## L-gulonolactone oxidase (Gulo), Mus musculus

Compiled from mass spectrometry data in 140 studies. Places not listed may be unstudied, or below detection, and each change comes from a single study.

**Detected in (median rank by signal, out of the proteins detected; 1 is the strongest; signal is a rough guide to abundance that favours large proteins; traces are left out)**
- liver  rank 300 of 4500 (97 studies, middle half 220 to 420)
- fetal liver HSPCs  rank 360 of 3800 (1 study)
- hepatocytes  rank 370 of 3900 (5 studies, 170 to 560)
- primary hepatocytes  rank 470 of 4900 (2 studies, 320 to 630)
- cone photoreceptors  rank 240 of 1100 (1 study)
- reprogrammed hepatocytes  rank 670 of 3800 (1 study)
- blastocyst  rank 780 of 3100 (4 studies, 670 to 1100)
- mini-oocytes  rank 1200 of 6000 (1 study)
- morula  rank 1200 of 4300 (2 studies, 1200 to 1300)
- retina  rank 1500 of 6100 (5 studies, 260 to 4900)
- 8-cell embryo  rank 1500 of 3900 (2 studies, 1000 to 1900)
- liver-recruited macrophages  rank 1600 of 4600 (1 study)
- liver sinusoidal endothelial cells  rank 2300 of 6500 (1 study)
- subcutaneous adipose tissue  rank 3200 of 8700 (1 study)
- neural retina  rank 2800 of 6200 (2 studies, 2700 to 2900)
- heart  rank 2800 of 4600 (2 studies, 2700 to 2900)
- late 2-cell embryo  rank 3100 of 5200 (2 studies, 2900 to 3300)
- full-grown oocytes  rank 2800 of 4200 (1 study)
- MII oocytes  rank 3200 of 5200 (2 studies)
- visceral adipose tissue  rank 4200 of 8700 (1 study)
- pancreatic epithelial cells  rank 3300 of 5400 (1 study)
- late 1-cell embryo  rank 3300 of 5200 (2 studies, 3200 to 3500)
- ovary  rank 4100 of 7900 (1 study)
- hypothalamus  rank 4100 of 6000 (1 study)
- hepatoma cells  rank 5600 of 8600 (1 study)

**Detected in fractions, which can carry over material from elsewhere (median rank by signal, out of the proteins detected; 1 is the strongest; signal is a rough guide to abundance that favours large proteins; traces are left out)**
- liver, membranes  rank 140 of 3500 (1 study)
- liver, cytoplasm  rank 230 of 6600 (1 study)
- primary hepatocytes, insoluble fraction  rank 210 of 2200 (1 study)
- liver, post-nuclear supernatant  rank 290 of 3800 (1 study)
- liver, nuclear extract  rank 380 of 6500 (1 study)
- liver, mitochondria  rank 220 of 1900 (6 studies, 120 to 330)
- liver, extracellular vesicles  rank 300 of 1400 (1 study)
- liver, nucleus  rank 430 of 2800 (1 study)
- primary hepatocytes, culture medium  rank 800 of 2900 (1 study)

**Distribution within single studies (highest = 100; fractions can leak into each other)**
- liver 100, kidney 10, brain 6
- blastocyst 100, morula 64, 8-cell embryo 31, late 1-cell embryo 14, down to late 2-cell embryo 12
- liver 100, brain 8, kidney 6
- liver 100

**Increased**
- 8-cell embryo vs 4-cell embryo, in mouse oocytes and preimplantation embryos: 2.5-fold (n=3)
- NPLC0393 vs no NPLC0393, both with CCl4, in liver of male C57BL/6 mice: 1.5-fold (n=3)
- p62 T352A knock-in vs p62 wild type, both with hepatocyte Atg7 knockout, in cytoplasmic fraction of livers from 3-month-old C57BL/6 mice: 1.9-fold
- HCC recurrence vs no recurrence, in distant normal liver tissue of mice with hepatocellular carcinoma: 1.6-fold (n=7)
- 4F mini-oocytes (day 21) vs in vivo fully grown oocytes, in oocyte-like cells (mini-oocytes) induced in culture from mouse embryonic stem cells vs fully grown oocytes collected from ovaries of mice: 7.6-fold (n=3)
- 8F mini-oocytes (day 21) vs in vivo fully grown oocytes, in oocyte-like cells (mini-oocytes) induced in culture from mouse embryonic stem cells vs fully grown oocytes collected from ovaries of mice: 8-fold (n=3)
- morula vs 8-cell embryo, in mouse oocytes and preimplantation embryos: 2-fold (n=3)
- postnatal day 5 vs day 2, in oocytes isolated from mouse ovaries: 4.7-fold (n=6)
- 24 h 2D culture of primary hepatocytes vs whole liver, in primary hepatocytes isolated from liver of adult male C57BL/6NTac mice and 2D-cultured vs liver of adult male C57BL/6NTac mice: 6.7-fold (n=8)
- cold (5 °C) vs thermoneutral (30 °C), 3 weeks, in subcutaneous white adipose tissue of male C57BL/6J mice: 5.1-fold (n=5)

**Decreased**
- DEN-induced tumor vs saline-treated liver, in mitochondria isolated from liver of adult C3H/HeJ mice: 2-fold (n=8)
- SEKI melanoma xenograft cachexia vs tumour-free controls, females, in liver of BALB/c nude mice: 1.3-fold (n=2)
- SEKI melanoma xenograft cachexia vs tumour-free controls, males, in liver of BALB/c nude mice: 1.3-fold (n=2)
- CCl4 vs olive oil control, in liver of male C57BL/6 mice: 1.5-fold (n=3)
- MYC-driven hepatocellular carcinoma (MYC on) vs normal liver (MYC off), in liver of LAP-tTA/tetO-MYC mice: 3.9-fold (n=9)
- hepatocyte Tsc1 knockout with RagA GTP vs wild type, in livers of adult female mice after 24 h fasting: 1.9-fold (n=4)
- Suox knockout vs wild type, in liver of mice: 1.7-fold (n=5)
- long-acting glucagon analogue vs vehicle, chow diet, in liver of mice: 1.5-fold (n=4)
- postnatal day 15 vs day 10, in oocytes isolated from mouse ovaries: 5.2-fold (n=6)

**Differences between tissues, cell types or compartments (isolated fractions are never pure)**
- kidney vs brain, in Mus musculus: 1.6-fold higher (n=2)
- kidney vs liver, ZT4, in Mus musculus nuclear extract: quantified only in Liver ZT4 (n=3)
- kidney vs liver, ZT10, in Mus musculus nuclear extract: 110-fold lower (n=3)
- lobule layer 8 vs lobule layer 1, in hepatocytes sorted by CD73 and E-cadherin from mouse liver: 41-fold lower (n=5)
- liver vs brain, in Mus musculus: 17-fold higher (n=2)
- liver vs brain, in Mus musculus: 12-fold higher (n=2)
- lung vs liver, in Mus musculus membranes: 23-fold lower (n=3)
- lung vs liver, ZT10, in Mus musculus nuclear extract: quantified only in Liver ZT10 (n=3)